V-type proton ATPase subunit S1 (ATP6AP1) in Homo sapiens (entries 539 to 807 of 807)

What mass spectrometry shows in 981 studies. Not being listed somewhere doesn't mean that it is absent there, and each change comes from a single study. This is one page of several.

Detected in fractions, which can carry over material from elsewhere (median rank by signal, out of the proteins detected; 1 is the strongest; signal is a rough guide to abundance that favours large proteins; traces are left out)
  HEK293T cells, lysosomes [rank 120 of 2700 (1 study)]
  A549 cells, early endosomes (Homo sapiens with Influenza A virus) [rank 250 of 7400 (1 study)]
  foreskin fibroblasts, nucleus [rank 230 of 4500 (1 study)]
  MHCC97L cells, culture medium [rank 120 of 1100 (1 study)]
  middle frontal gyrus, membranes [rank 160 of 1700 (1 study)]
  brain, extracellular vesicles [rank 210 of 2400 (2 studies, 120 to 300)]
  lung adenocarcinoma cell lines, membranes [rank 250 of 2200 (1 study)]
  JEG-3 cells, extracellular vesicles (Homo sapiens with Zika virus) [rank 220 of 1600 (1 study)]
  BxPC-3 cells, culture medium [rank 280 of 2600 (1 study)]
  Man-13 embryonic stem cells, culture medium [rank 270 of 2300 (1 study)]
  cerebrospinal fluid, bead-enriched fraction [rank 220 of 1500 (1 study)]
  HEK293T cells, REEP5-positive ER membrane vesicles [rank 350 of 3700 (1 study)]
  LS1034 cells, culture medium [rank 460 of 5700 (1 study)]
  H1975 cells, culture medium [rank 160 of 640 (1 study)]
  adipose-derived stem cells, culture medium [rank 170 of 700 (1 study)]
  cerebrospinal fluid, extracellular vesicles [rank 250 of 1300 (1 study)]
  JEG-3 cells, extracellular vesicles [rank 290 of 1600 (1 study)]
  pancreatic stellate cells, culture medium [rank 240 of 1100 (1 study)]
  HEK293T cells, SEC61b-positive ER membrane vesicles [rank 290 of 1700 (1 study)]
  NB-19 cells, culture medium [rank 200 of 750 (1 study)]
  ARPE-19 cells, late endosomes [rank 380 of 2400 (1 study)]
  IMR-90 cells, lysosomes [rank 280 of 1300 (1 study)]
  Kelly cells, culture medium [rank 200 of 690 (1 study)]
  HCC4011 cells, culture medium [rank 240 of 850 (1 study)]
  NB-EBC1 cells, plasma membrane [rank 600 of 5000 (1 study)]
  MIA PaCa-2 cells, culture medium [rank 430 of 2500 (1 study)]
  adipocytes, culture medium [rank 350 of 1600 (1 study)]
  SK-N-BE(2)-C cells, plasma membrane [rank 630 of 4900 (1 study)]
  prefrontal cortex, large extracellular vesicles [rank 300 of 1100 (1 study)]
  induced pluripotent stem cells, culture medium [rank 370 of 1600 (1 study)]
  dermal fibroblasts, extracellular matrix [rank 360 of 1400 (1 study)]
  K562 cells, mitochondria insoluble fraction [rank 500 of 2700 (1 study)]
  retinal pigment epithelium, mitochondria-enriched fraction [rank 660 of 4100 (1 study)]
  lung, extracellular vesicles [rank 440 of 1800 (1 study)]
  HEK293 cells, mitochondria [rank 900 of 7000 (2 studies, 540 to 1300)]
  PANC-1 cells, culture medium [rank 490 of 2000 (2 studies, 240 to 740)]
  P493-6 cells, membranes [rank 580 of 2700 (1 study)]
  BEAS-2B cells, cytoplasm [rank 690 of 3800 (1 study)]
  HEK293 cells, culture medium [rank 570 of 2500 (1 study)]
  urine, extracellular vesicles [rank 470 of 1700 (3 studies, 380 to 760)]
  RPMI 8226 cells, cell surface [rank 560 of 2400 (1 study)]
  HEK293T cells, mitochondria [rank 620 of 2900 (1 study)]
  SHEP21N cells, membranes [rank 650 of 3200 (1 study)]
  dental pulp stem cells, culture medium [rank 550 of 2300 (1 study)]
  pancreatic cancer cell lines, culture medium [rank 640 of 2900 (2 studies, 150 to 1100)]
  IMR-90 cells, insoluble fraction [rank 1000 of 7300 (1 study)]
  K562 cells, mitochondria soluble fraction [rank 560 of 2200 (1 study)]
  retina, RIPA buffer extract [rank 850 of 4600 (1 study)]
  L363 cells, cell surface [rank 710 of 3000 (1 study)]
  white matter, extracellular vesicles [rank 770 of 3500 (1 study)]
  HT-29 cells, culture medium [rank 620 of 2200 (1 study)]
  HCT116 cells, culture medium [rank 660 of 2500 (1 study)]
  iPSC-derived astrocytes, culture medium [rank 750 of 3100 (1 study)]
  myotubes, culture medium [rank 680 of 2500 (1 study)]
  stem cells from human exfoliated deciduous teeth, culture medium [rank 630 of 2100 (1 study)]
  glioblastoma cells, mitochondria-associated membranes [rank 1200 of 7500 (1 study)]
  ARPE-19 cells, early endosomes [rank 720 of 2600 (1 study)]
  rhabdomyosarcoma cells, membranes [rank 950 of 4500 (1 study)]
  NLF cells, plasma membrane [rank 960 of 4300 (1 study)]
  pancreatic ductal adenocarcinoma cells, secretome [rank 810 of 3100 (1 study)]
  SK-N-AS cells, plasma membrane [rank 970 of 4400 (1 study)]
  T128 cells, cell surface [rank 780 of 2800 (1 study)]
  vascular smooth muscle cells, extracellular vesicles [rank 930 of 3900 (1 study)]
  SW480 cells, culture medium [rank 1100 of 5100 (1 study)]
  U2OS cells, mitochondrial membranes [rank 940 of 3600 (1 study)]
  HEK293F cells, microsomes [rank 940 of 3500 (1 study)]
  lung cancer cell lines, culture medium [rank 1000 of 4100 (1 study)]
  induced pluripotent stem cells, mitochondria-enriched membranes [rank 960 of 3300 (1 study)]
  LAPC-4 cells, extracellular vesicles [rank 1300 of 5600 (1 study)]
  SH-SY5Y cells, plasma membrane [rank 1200 of 4600 (1 study)]
  plasma cells, cell surface [rank 1000 of 3500 (1 study)]
  U2OS cells, chromatin [rank 1100 of 4400 (2 studies, 710 to 1600)]
  HEK293T cells, microsomes [rank 1400 of 6400 (1 study)]
  PC-3 cells, membranes [rank 1200 of 4600 (1 study)]
  U2OS cells, mitochondria-enriched membranes [rank 1100 of 3900 (1 study)]
  metastatic melanoma tissue, extracellular vesicles [rank 1400 of 6000 (1 study)]
  colorectal cancer cell lines, culture medium [rank 1200 of 4100 (1 study)]
  hippocampus, RIPA buffer extract [rank 1200 of 4200 (1 study)]
  neuroblastoma xenograft, plasma membrane [rank 1200 of 4400 (1 study)]
  cerebral cortex, microvessels [rank 1500 of 6100 (1 study)]
  cerebral cortex, synaptoneurosomes [rank 1400 of 5400 (1 study)]
  IMR-90 cells, soluble fraction [rank 1700 of 7100 (1 study)]
  angular gyrus, sarkosyl-insoluble fraction [rank 1900 of 7500 (1 study)]
  engineered vascular tissue, ECM-enriched extract (guanidine) [rank 2200 of 7800 (1 study)]
  engineered vascular tissue, soluble extract [rank 2300 of 8100 (1 study)]

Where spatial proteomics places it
  endoplasmic reticulum [Flp-In 293 cells, MRC-5 cells, fibroblasts, liver, HEK293 cells, SGBS adipocytes, CFBE41o- cells, A549 cells]

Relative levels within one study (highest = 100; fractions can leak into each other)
  autonomic ganglia cancer cell lines 100, biliary tract cancer cell lines 96, skin cancer cell lines 82, central nervous system cancer cell lines 76, down to haematopoietic and lymphoid cancer cell lines 44
  BT-549 cells 100, HCC70 cells 74, LCC2 cells 72, MCF7 cells 70, down to HCC1569 cells 56
  BT-549 cells 100, MDA-MB-453 cells 83, HCC2157 cells 72, MDA-MB-468 cells 61, down to HCC1599 cells 33
  Kupffer cells 100, hepatic stellate cells 64, liver sinusoidal endothelial cells 27, hepatocytes 10
  BEL-1 cells cell surface 100, SUP-B15 cells cell surface 56, TOM-1 cells cell surface 54, EBV B lymphoblastoid cells cell surface 50, down to SEM cells cell surface 31
  HL-60 cells 100, Mono-Mac-6 cells 94, U-937 cells 90, MM6 cells 84, down to HEL92.1.7 cells 22
  SK-MEL-3 cells 100, SK-MEL-1 cells 99, SH-4 cells 58, G-361 cells 48, down to A375 cells 22
  COG-LL-355h cells 100, Kasumi-10 cells 93, NALM-16 cells 90, MOLT-13 cells 83, down to Kasumi-2 cells 39
  fractions of trophectoderm stem cells: nanovesicles 100, whole 34
  HuH-6 cells 100, HuH-1 cells 81, HLE cells 78, SNU-387 cells 75, down to Hep3B cells 17
  MCF7 cells 100, SK-MEL-2 cells 80, A431 cells 60, LPS141 cells 45, down to K562 cells 23
  SW1990 cells 100, AsPC-1 cells 86, Panc 10.05 cells 73, PANC-1 cells 59, down to MIA PaCa-2 cells 42
  Huh-6 cells 100, HuH-1 cells 81, HLE cells 78, PH5CM-LTb1 cells 74, down to Hep3B cells 17
  NCI-H1437 cells culture medium 100, NCI-H1975 cells culture medium 75, NCI-H23 cells culture medium 13
  astrocytes 100, GIN31 cells 90, GIN8 cells 61, GIN28 cells 37
  GIN31 cells membranes 100, GIN8 cells membranes 68, astrocytes membranes 66, GIN28 cells membranes 36
  CaOV3 cells 100, JHOC-5 cells 79, OVSAHO cells 66, IGROV1 cells 60, down to KURAMOCHI cells 36
  fractions of neural stem cells: nucleus 100, whole 56, cytosol 48
  fractions of HEK293T cells: REEP5-positive ER membrane vesicles 100, microsomes 18, whole 8
  fractions of HEK293T cells: SEC61b-positive ER membrane vesicles 100, microsomes 44, whole 13
  fractions of MDA-MB-231 cells: motile vesicles 100, large extracellular vesicles 75, blebbisomes 67, small extracellular vesicles 22

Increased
  NS1 G184R vs NS1 G184 virus (F103/M106 background) — human A549 cells — 1.6× (n=6)
  NS1 G184R vs NS1 G184 virus (dsRNA-binding mutant, F103/M106 background) — human A549 cells — 2.7× (n=6)
  COVID-19 patients vs healthy controls — high-abundance-protein-depleted serum from adult humans — 1.4× (n=7)
  20 µM E2 vs untreated — human BT474 breast cancer cells — 1.9× (n=4)
  hESC-macrophage engraftment vs no macrophages, day 3 — engineered cardiac microtissues from human embryonic stem cell-derived cardiomyocytes and fibroblasts — 1.8× (n=7)
  1% O2 vs 20% O2 for 7 days — primary human coronary artery endothelial cells cultured for 7 days — 1.6× (n=5)
  cortical organoids (IDMA medium) vs undifferentiated iPSCs — 10-week cortical organoids differentiated from human induced pluripotent stem cells vs human induced pluripotent stem cells (UCLiOO017-A-1 line) — 2.7× (n=3)
  cortical organoids (BrainPhys medium) vs undifferentiated iPSCs — 10-week cortical organoids differentiated from human induced pluripotent stem cells vs human induced pluripotent stem cells (UCLiOO017-A-1 line) — 3× (n=3)
  Torin plus ATR inhibitor vs Torin alone — cultured human cells (FamC set) — 1.6× (n=4)
  Torin plus ATR inhibitor vs Torin alone — cultured human cells (FamB set) — 1.3× (n=4)
  STM METTL3 inhibitor vs DMSO — cultured human cells — 1.3× (n=4)
  90 days of differentiation vs undifferentiated stem cells — human neocortex-derived neuroepithelial stem cell cultures — 1.5× (n=3)
  120 days of differentiation vs undifferentiated stem cells — human neocortex-derived neuroepithelial stem cell cultures — 1.6× (n=2)
  rosiglitazone vs solvent control — adipocytes differentiated in culture from stromal vascular fraction cells of human subcutaneous adipose tissue — 1.5× (n=7)
  orthochromatic stage vs polychromatophilic stage — FACS-sorted erythroid cells from in vitro differentiation of human CD34+ hematopoietic stem and progenitor cells — 1.5× (n=4)
  MRPS27 knockout vs wild type — human HEK293 cells — 1.5× (n=4)
  alternative oxidase expression vs none, in COX6B1 knockout cells — human HEK293 cells — 2.2× (n=3, technical repeats)
  AOX expression in COX6B1 knockout vs COX6B1 knockout — human HEK293 cells — 1.6× (n=3)
  MG132 vs DMSO in complete medium — human HEK293T cells — 2.9× (n=4)
  MG132 vs DMSO in cysteine-free medium — human HEK293T cells — 2.5× (n=4)
  HNF4A DNA-binding domain deletion vs wild type, at day 16 — immature hepatocytes (day 16 of differentiation) derived from human embryonic stem cells — quantified only in Day 16 DBD mutant (n=4)
  HCMV infection (72 h) vs mock, in wild-type cells — human HFF-1 foreskin fibroblasts — 1.7× (n=4)
  MG132 (from 2 h after infection) vs no MG132, in vaccinia virus infection at 12 h — human HFFF-TERT fibroblasts — 1.4× (n=3)
  Torin2 (24 h) vs DMSO — human HMC3 microglial cells — 1.6× (n=3)
  miR-940 overexpression vs control pre-miR transfection — human HT-1080 fibrosarcoma cells — 1.8× (n=4)
  RSL3 vs vehicle (DMSO) — human HT-1080 fibrosarcoma cells — 1.3× (n=3)
  Inflachromene (5 days) vs untreated — proliferative early-passage human IMR90 lung fibroblasts — 1.7× (n=3)
  Ngn2-induced neurons (18 days) vs hiPSCs — human hiPSC-derived Ngn2-induced neurons vs human hiPSCs — 7.7× (n=2)
  ATG12 knockout vs wild type — day-12 induced neurons derived from human H9 embryonic stem cells — 1.8× (n=3)
  day 40 neurons vs undifferentiated iPSCs — human iPSC-derived NGN2-induced glial-free excitatory neurons (igNeurons) differentiated from iPSCs — 2× (n=3)
  day 7 of neuronal induction vs undifferentiated iPSCs — human iPSC-derived cells carrying doxycycline-inducible NGN2, cultured feeder-free — 1.8× (n=3)
  day 14 of neuronal induction vs undifferentiated iPSCs — human iPSC-derived cells carrying doxycycline-inducible NGN2, cultured feeder-free — 2× (n=3)
  lesional vs non-lesional skin of psoriasis patients — laser-microdissected inner epidermis (excluding stratum corneum) of human skin biopsies — 1.7× (n=8)
  JC polyomavirus infection (day 28) vs mock infection — small extracellular vesicles from the supernatant of human iPSC-derived astrocytes — 2.9× (n=4)
  day 7 of neuronal differentiation vs undifferentiated iPSCs — human KOLF2.1J iPSCs differentiated into neurons in culture — 1.7× (n=5)
  day 5 vs day 0 of doxycycline-induced NGN3 differentiation — human NGN3-inducible iPSC-derived neurons (NGN3m line) differentiated in culture — 1.7× (n=3)
  day 5 vs day 3 of doxycycline-induced NGN3 differentiation — human NGN3-inducible iPSC-derived neurons (NGN3m line) differentiated in culture — 1.8× (n=3)
  day 4 of differentiation vs day 0 iPSCs — human Ff-I01 iPSCs differentiated into hepatocyte-like cells in 2D culture — 2.2× (n=2)
  day 7 of differentiation vs day 0 iPSCs — human Ff-I01 iPSCs differentiated into hepatocyte-like cells in 2D culture — 2.9× (n=3)
  day 9 of differentiation vs day 0 iPSCs — human Ff-I01 iPSCs differentiated into hepatocyte-like cells in 2D culture — 2.7× (n=3)
  day 11 of differentiation vs day 0 iPSCs — human Ff-I01 iPSCs differentiated into hepatocyte-like cells in 2D culture — 3.5× (n=3); this study has 3 more such comparisons
  MYLIP knockdown vs non-targeting control — lysosomes isolated by Lyso-IP from human K562 CRISPRi cells (total lysosomal extract) — 1.4× (n=3)
  50 µM forskolin (24 h) vs ethanol solvent control — human KGN granulosa tumor cells — 1.6× (n=3)
  differentiation day 3 (72 h) vs proliferating myoblasts (day -1) — immortalized human KM155C25 skeletal muscle satellite cells — 1.5× (n=3)
  differentiation day 4 (96 h) vs proliferating myoblasts (day -1) — immortalized human KM155C25 skeletal muscle satellite cells — 1.6× (n=3)
  hepatocellular carcinoma tumor vs adjacent non-tumorous liver — immune cell-depleted cell pellets (tumor, hepatocyte and stromal cells) from liver tissue of patients with hepatocellular carcinoma — 1.5× (n=29)
  LNCaP prostate cancer cells vs benign RWPE-1 cells, both in MEM — human LNCaP prostate cancer cells vs human RWPE-1 benign prostate epithelial cells — 1.6× (n=3)
  day 15 of differentiation vs day 0, wild type — human LUHMES cells differentiated towards neurons in culture — 2× (n=3)
  squamous cell carcinoma vs adenocarcinoma — primary non-small cell lung tumours from patients — 2.1× (n=24)
  M1 macrophages vs monocytes — monocyte-derived myeloid cells from healthy human blood donors vs monocytes from healthy human blood donors — 2.8× (n=3)
  long-term estrogen-deprived (LTED) vs parental, both serum-starved and unstimulated — human MCF7 breast cancer cells — 2.2× (n=3)
  tamoxifen-resistant (TAMR) vs parental, both serum-starved and unstimulated — human MCF7 breast cancer cells — 2.5× (n=3)
  long-term estrogen-deprived (LTED) cells in their own estrogen-free medium vs parental cells in normal medium — human MCF7 breast cancer cells — 1.9× (n=3)
  tamoxifen-resistant (TAMR) cells with 4-hydroxytamoxifen vs parental cells in normal medium — human MCF7 breast cancer cells — 1.6× (n=3)
  long-term estrogen deprivation vs parental regular medium — human MCF7 breast cancer cells — 1.7× (n=3)
  actinomycin D (18 h) vs untreated — human MDA-MB-231 breast cancer cells — 1.8× (n=5)
  formalin-fixed paraffin-embedded vs fresh frozen preservation — WHO grade I meningioma tumour tissue from patients — 2.5× (n=8)
  Zika virus Pf13 (48 h) vs mock-infected — human primary myoblasts from quadriceps muscle — quantified only in Pf13 48 h (n=3)
  IGF1 supplementation vs none, day 3 of differentiation — primary human myotubes differentiated in culture from skeletal muscle myoblasts in serum-free medium — 1.6× (n=4)
  TGFb1 (20 ng/ml, 5 h) vs untreated, both with control siRNA — conditioned medium of immortalized Duchenne muscular dystrophy human myotubes — 1.8× (n=3)
  doxycycline-induced CDS2 knockout vs DMSO vehicle — human OMM2.5 uveal melanoma cells expressing Cas9 with a doxycycline-inducible CDS2 sgRNA — 1.4× (n=3)
  PRLX-93936 (500 nM, 10 h) vs DMSO — human PANC-1 pancreatic cancer cells — 1.6× (n=3)
  day 59 duct-like organoids vs day 13 pancreatic progenitors — pancreatic cells differentiated in vitro from human embryonic stem cell line HUES8 — 1.4× (n=3)
  5 uM brequinar (24 h) vs DMSO — human PaTu-8988T pancreatic cancer cells — 1.5× (n=3)
  day 18 vs day 0 of neuronal induction, 2D culture — human ReNcell neural stem cells differentiated into neurons — 1.4× (n=2)
  day 18 vs day 0 of neuronal induction, 3D culture — human ReNcell neural stem cells differentiated into neurons — 1.3× (n=2)
  10 µM TBBPS vs DMSO (4 days) — in vitro differentiated human SGBS adipocytes — 1.5× (n=4)
  10 µM TBBPS vs DMSO (8 days) — in vitro differentiated human SGBS adipocytes — 1.8× (n=4)
  10 µM TCBPS vs DMSO (8 days) — in vitro differentiated human SGBS adipocytes — 1.6× (n=4)
  abrocitinib 4 weeks vs before treatment, lesional skin — skin tape strips from adults with moderate-to-severe atopic dermatitis, abrocitinib arm — 1.6× (n=11)
  MZ1-resistant vs parental — human SUM159 breast cancer cells — 1.7× (n=4)
  PMA-differentiated M0 macrophages vs undifferentiated THP-1 monocytes — PMA-differentiated human THP-1 macrophages vs human THP-1 cells — 1.9× (n=3)
  TBXT-inhibiting DARPin D4 vs control DARPin E3_5, both with non-targeting sgRNA — human UM-Chor1 chordoma cells expressing Cas9 — 1.8× (n=3)
  TBXT-inhibiting DARPin D4 vs control DARPin E3_5, both with IGFBP3 knockout — human UM-Chor1 chordoma cells expressing Cas9 — 1.5× (n=3)
  TA shRNA knockdown vs no knockdown, both with doxycycline for 9 days — human WaGa Merkel cell carcinoma cells — 1.9× (n=3)
  TA shRNA knockdown vs wild type (10 days) — human WaGa Merkel cell carcinoma cells — 1.9× (n=3)

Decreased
  PeS-9 (4 µM, 48 h) vs DMSO vehicle — human 22Rv1 prostate cancer cells — 1.9× (n=3)
  thalidomide-degrader-resistant vs parental — human A1847 ovarian cancer cells — 1.9× (n=4)
  gefitinib (48 h) vs untreated, both with control siRNA — human A431 epidermoid carcinoma cells — 1.3× (n=3)
  PR8 wild-type influenza A virus infection vs mock — human A549 cells — 1.6× (n=6)
  PR8 virus with NS1 F103/M106 infection vs mock — human A549 cells — 2.1× (n=6)
  SARS-CoV-2 infection (24 h) vs uninfected — human A549-ACE2 cells — 1.3× (n=2)
  about 31-33 weeks vs about 26 weeks of gestation — albumin-depleted amniotic fluid from pregnant women — 1.5× (n=7)
  Alzheimer's disease vs age-matched controls — angular gyrus of human brain, sarkosyl-insoluble fraction — 1.7× (n=44)
  prototypic OROV BeAn infection vs mock — brain organoids derived from human induced pluripotent stem cells — 1.8× (n=3)
  novel reassortant OROV infection vs mock — brain organoids derived from human induced pluripotent stem cells — 1.8× (n=3)
  3D culture vs 2D culture — human C3A hepatocellular carcinoma cells — 1.7× (n=3)
  SARS-CoV-2 infection (24 h) vs mock — human Calu-3 cells — 1.7× (n=3)
  subarachnoid hemorrhage vs control — cerebrospinal fluid from human patients — 2× (n=4)
  cysteine vs untreated — human cultured cells — 1.8× (n=3)
  USP18 knockout vs wild type, both treated with IFN — human HAP1 cells — 2.4× (n=3)
  COX6B1 knockout vs wild type — human HEK293 cells — 1.7× (n=3)
  doxycycline-induced SPG7 E409Q vs uninduced (DMSO) — human HEK cells with inducible His-tagged SPG7 — 1.6× (n=5)
  TSPAN2 overexpression vs CD63 overexpression — extracellular vesicles from human HEK-293T cells — 2.1× (n=3)
  cysteine-free medium vs complete medium (24 h) — human HEK293T cells — 1.5× (n=4)
  LYSET knockout vs wild type — lysosomes purified from human HEK293T cells — 1.5× (n=3)
  MVA infection (18 h) vs mock-infected — human HFFF-TERT telomerase-immortalised foreskin fibroblasts — 1.6× (n=2)
  Zika virus infection vs mock, in empty-vector control cells — human Huh7.5 hepatoma cells transduced with lentivirus — quantified only in control mock (n=4)
  iPSC 201B7 vs parental dermal fibroblasts — human induced pluripotent stem cells 201B7 vs human dermal fibroblasts HDF1388 in culture — 1.7× (n=3)
  HSV-1 (MOI 1, 5 days) vs mock infection — human iPSC-derived (KOLF2.1J) neurons differentiated for 21 days — 1.6× (n=3)
  chronic BRAF-inhibitor resistant vs parental, both DMSO-treated — human K029A melanoma cells — 1.9× (n=3)
  imatinib-resistant ImR vs parental K562, both drug-free — human K562 chronic myeloid leukemia cells and their imatinib-resistant derivative ImR — 1.4× (n=4)
  day 34 vs day 22 of differentiation — kidney organoids differentiated from human induced pluripotent stem cells — 1.9× (n=3)
  hepatocellular carcinoma vs intrahepatic cholangiocarcinoma on normal liver — fresh-frozen tumour tissue from patients with liver or bile duct cancers — 2.6× (n=6)
  CPYPP (10 µM, 24 h) vs untreated — human MDA-MB-435 cells — 1.6× (n=2)
  E14 (1 µM, 18 h) vs DMSO — human MM.1S multiple myeloma cells — 1.5× (n=4)
  SHP099 vs DMSO — conditioned medium of human pancreatic stellate cells — 1.7× (n=3)
  crenolanib vs PDGFB — conditioned medium of human pancreatic stellate cells — 1.6× (n=3)
  compound T (48 h) vs DMSO — human PC3 cells — 3.8× (n=3)
  KSFM vs MEM culture medium in RWPE-1 cells — human RWPE-1 benign prostate epithelial cells — 1.8× (n=3)
  Semliki Forest virus infection vs mock — human THP-1 cells — 1.6× (n=4)
  OPE mixture 1:20,000 vs vehicle — human THP-1 macrophages — 1.4× (n=3)
  CKD stage 3 vs healthy controls — urine of adult people — 1.8× (n=6)
  CKD stage 5 vs healthy controls — urine of adult people — 2.2× (n=6)

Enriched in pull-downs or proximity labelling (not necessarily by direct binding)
  FLAG-SPSB1 pull-down vs empty vector pull-down — anti-FLAG pull-downs from human 293FT cells — quantified only in SPSB1 bait (n=4)
  RP11-433J24.5 microprotein pull-down vs FLAG control — anti-FLAG pull-downs from human cells expressing FLAG-tagged constructs — quantified only in RP11-433J24.5 bait (n=3)
  TurboID-KCNK3 pull-down vs YFP or empty-vector control — streptavidin pull-downs of biotinylated proteins from human cells expressing TurboID constructs — 10× (n=4)
  APEX-KCNK3 pull-down vs YFP or empty-vector control — streptavidin pull-downs of biotinylated proteins from human cells expressing APEX constructs — quantified only in APEX-KCNK3 (n=3)
  Sid bait pull-down vs resin without bait, untreated cells — Sid-bait resin pull-downs from human cultured cells — 5.8× (n=3)
  Sid bait pull-down vs resin without bait, monensin-treated cells — Sid-bait resin pull-downs from human cultured cells — 6.7× (n=3)
  TXNDC15-GFP pull-down vs control IP — GFP pull-downs from human cultured epithelial cells — quantified only in TXNDC15-GFP IP (n=2)
  CD47 pull-down vs control vector — anti-HA pull-downs from human glioblastoma cells — quantified only in CD47 full length (n=3)
  FLAG-SFXN4 pull-down vs control pull-down — anti-FLAG pull-downs from human HEK293 cells — 3.6× (n=3)
  SLC12A6 pull-down vs GFP-SH control pull-down — Strep-Tactin pull-downs from human HEK293 cells with doxycycline-induced tagged protein expression — quantified only in SLC12A6 bait (n=2)
  ALFA-calnexin pull-down vs empty vector pull-down — anti-ALFA pull-downs from human HEK293T CNX knockout cells — quantified only in ALFA-CNX (n=3)
  TMEM192-3xHA vs TMEM192-2xFLAG IP, in parental cells — lysosome immunoprecipitations from human 293T cells expressing tagged TMEM192 — 3.5× (n=4)
  biotinylated glycoproteins vs non-biotinylated background, parental cells — culture medium of human 293T cells — quantified only in PAR secretome (n=4)
  biotinylated glycoproteins vs non-biotinylated background, TECPR2 mutant cells — culture medium of human 293T cells — quantified only in MUT secretome (n=4)
  GPER1-APEX2 proximity labelling vs APEX2-NES control — streptavidin pull-downs of biotinylated proteins from human HEK293T cells transiently expressing APEX2 fusion proteins — 12× (n=3)
  GPER1-APEX2 with estradiol vs APEX2-NES control — streptavidin pull-downs of biotinylated proteins from human HEK293T cells transiently expressing APEX2 fusion proteins — 13× (n=3)
  PLD3-FLAG pull-down vs untagged PLD3 control — anti-FLAG pull-downs from human HEK293T cells co-expressing PLD3 and FICD — quantified only in PLD3-FLAG bait (n=3)
  EMC1-myc (Bpa variants) pull-down vs empty vector control — anti-myc pull-downs from human HEK293T cells — 11× (n=4)
  IRE1α-TurboID vs V5-TurboID control, both with DMSO — streptavidin pull-downs of biotinylated proteins from human HMC-1.2 mast cell leukemia cells expressing IRE1α-TurboID vs streptavidin pull-downs of biotinylated proteins from human HMC-1.2 mast cell leukemia cells expressing V5-TurboID — quantified only in IRE1a DMSO (n=3)
  BLK-miniTurbo pull-down vs GFP-miniTurbo, both DMSO — streptavidin pull-downs of miniTurbo proximity labelling in human KBM7 cells — 4.9× (n=3)
  APH1A-miniTurbo pull-down vs GFP-miniTurbo, both DMSO — streptavidin pull-downs of miniTurbo proximity labelling in human KBM7 cells — 2.4× (n=3)
  galectin-9 IP vs isotype IgG IP — anti-galectin-9 immunoprecipitates from human monocyte-derived dendritic cells vs anti-IgG isotype control immunoprecipitates from human monocyte-derived dendritic cells — quantified only in Gal9 IP (n=3)
  673A-Ald probe pull-down vs DMSO no-probe control — streptavidin pull-downs from human cells with doxycycline-induced NRAS Q61R expression after 14 days of senescence induction — quantified only in 673A-Ald probe (n=4)
  LAMTOR1-GFP pull-down vs GFP alone, in USP32 wild-type cells — GFP-Trap pull-downs from transfected human RPE-1 cells — 23× (n=3)
  Env BioID vs negative control — BioID proximity-labelled proteins from human T-REx HEK293 cells — 17× (n=4)
  NS2A BioID vs negative control — BioID proximity-labelled proteins from human T-REx HEK293 cells — 34× (n=3)
  NS2B BioID vs negative control — BioID proximity-labelled proteins from human T-REx HEK293 cells — 28× (n=4)
  NS4A BioID vs negative control — BioID proximity-labelled proteins from human T-REx HEK293 cells — 49× (n=4)
  NS4B BioID vs negative control — BioID proximity-labelled proteins from human T-REx HEK293 cells — 40× (n=4)

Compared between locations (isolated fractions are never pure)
  late vs early endosomes, infected without amphotericin B — Homo sapiens A549 cells — 2.3× higher (n=3)
  membrane/organelle fraction vs cytosol, resting cells — Homo sapiens CD4+ T cells — 3.1× higher (n=3)
  FOXJ1-positive vs FOXJ1-negative epithelium — laser-microdissected epithelial cells from human fallopian tube lesions and high-grade serous carcinoma — 1.6× higher (n=25)
  foreskin fibroblasts vs H9 embryonic stem cells — Homo sapiens — 1.4× higher (n=3)
  nuclear vs cytoplasmic fraction, mock-infected — Homo sapiens foreskin fibroblasts — 13× higher (n=3)
  microsomes vs cell lysate — human HEK293T cells expressing cleavable epitope-tagged REEP5 — 2.1× higher (n=3)
  microsomes vs cell lysate — human HEK293T cells expressing cleavable epitope-tagged SEC61b — 3.1× higher (n=3)
  hepatic stellate cells vs hepatocytes — Homo sapiens — 6.5× higher (n=3)
  KURAMOCHI vs OVSAHO cells — Homo sapiens — 1.8× lower (n=6)
  KURAMOCHI vs CAOV3 cells — Homo sapiens — 2.8× lower (n=6)
  MoVes vs small EVs — extracellular vesicles from human MDA-MB-231 breast cancer cells — 4.7× higher (n=3)
  monocytes vs CD8+ T cells — Homo sapiens — 2.5× higher (n=4)
  nucleus vs whole cell input — human neural stem cells — 1.6× higher (n=4)
  nucleus vs cytosol — human neural stem cells — 2× higher (n=4)
  hSYN1::dTomato+ neurons vs SOX2::EGFP+ progenitors at day 40 — Homo sapiens — 1.4× higher (n=3)
  islets vs exocrine tissue, non-pregnant — Homo sapiens — 3.8× higher (n=6)
  large EVs vs small EVs, both from non-demented controls — Homo sapiens prefrontal cortex — 2.7× lower (n=3, technical repeats)
  extruded nanovesicles vs whole cell lysate — Homo sapiens trophectoderm stem cells — 2.5× higher (n=5)
  whole adipose tissue vs stromal vascular fraction — Homo sapiens — 1.6× lower (n=7)